Homo sapiens ADCY2 – Adenylate cyclase type 2

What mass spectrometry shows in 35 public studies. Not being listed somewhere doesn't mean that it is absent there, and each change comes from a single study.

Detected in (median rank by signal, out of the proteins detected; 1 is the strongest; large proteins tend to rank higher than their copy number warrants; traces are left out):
prefrontal cortex [#1700 of 8500 (1 study)]
premotor cortex [#1600 of 3700 (1 study)]
skin tumor [#2600 of 6500 (1 study)]
CA1 region of hippocampus [#2300 of 5300 (1 study)]
white matter [#2700 of 6900 (1 study)]
cerebral cortex [#2400 of 5500 (3 studies, 1700 to 3600)]
perirhinal cortex [#2400 of 4900 (1 study)]
sperm [#2400 of 5000 (1 study)]
entorhinal cortex [#2600 of 4800 (1 study)]
temporal cortex [#2700 of 5300 (1 study)]
olfactory bulb [#2100 of 3300 (1 study)]
Purkinje cells [#2200 of 3400 (1 study)]
brain [#2900 of 5700 (2 studies)]
hippocampus [#2800 of 5300 (1 study)]
temporal lobe [#2400 of 3800 (1 study)]
frontal cortex [#3100 of 5100 (2 studies, 2000 to 4200)]
iPSC-derived astrocytes (Homo sapiens with JC polyomavirus) [#4100 of 7600 (1 study)]
iPSC-derived neural cells [#4400 of 8300 (1 study)]
cortical organoids [#3900 of 6100 (1 study)]
ovarian tumor [#5100 of 8900 (1 study)]
induced pluripotent stem cells [#4900 of 7900 (4 studies, 4400 to 5800)]
articular chondrocytes [#5000 of 7200 (1 study)]
iPSC-derived dopaminergic neurons [#6100 of 8800 (1 study)]

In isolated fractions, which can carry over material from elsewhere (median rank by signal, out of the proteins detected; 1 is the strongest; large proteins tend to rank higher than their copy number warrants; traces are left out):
angular gyrus, sarkosyl-insoluble fraction [#730 of 7500 (1 study)]
spinal cord, synaptoneurosomes [#1500 of 5500 (1 study)]
cerebral cortex, synaptoneurosomes [#1600 of 5400 (1 study)]

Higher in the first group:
human induced pluripotent stem cells 201B7 vs human dermal fibroblasts HDF1388 in culture; iPSC 201B7 vs parental dermal fibroblasts: quantified only in iPSC (n=3)
human iPSC-derived (KOLF2.1J) neurons differentiated for 21 days; HSV-1 (MOI 1, 5 days) vs mock infection: 1.5× (n=3)
human Ff-I01 iPSCs differentiated into hepatocyte-like cells in 2D culture; day 7 of differentiation vs day 0 iPSCs: 2× (n=3)
human ReNcell neural stem cells differentiated into neurons; day 3 vs day 0 of neuronal induction, 2D culture: 5.2× (n=2)
human ReNcell neural stem cells differentiated into neurons; day 8 vs day 0 of neuronal induction, 2D culture: 15× (n=2)
human ReNcell neural stem cells differentiated into neurons; day 18 vs day 0 of neuronal induction, 2D culture: 9.1× (n=2)
human ReNcell neural stem cells differentiated into neurons; day 3 vs day 0 of neuronal induction, 3D culture: 8.5× (n=2); this study has 2 more such comparisons
in vitro differentiated human SGBS adipocytes; 10 µM TCBPS vs DMSO (8 days): 1.7× (n=4)

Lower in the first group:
H9 human embryonic stem cells differentiating into induced neurons by NGN2 induction; day 2 vs day 0 of neuronal differentiation: 1.9× (n=2)
H9 human embryonic stem cells differentiating into induced neurons by NGN2 induction; day 4 vs day 0 of neuronal differentiation: 5.8× (n=2)
H9 human embryonic stem cells differentiating into induced neurons by NGN2 induction; day 6 vs day 0 of neuronal differentiation: 9.5× (n=2)
H9 human embryonic stem cells differentiating into induced neurons by NGN2 induction; day 8 vs day 0 of neuronal differentiation: 11× (n=2); this study has 2 more such comparisons
human iPSC-derived cells carrying doxycycline-inducible NGN2, cultured feeder-free; day 7 of neuronal induction vs undifferentiated iPSCs: 2.6× (n=3)

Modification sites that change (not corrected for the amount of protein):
S1085 phosphorylation (Q08462): human pluripotent stem cells differentiating into cerebral organoids; 4 days vs 0 min of differentiation: 1.4× lower (n=4)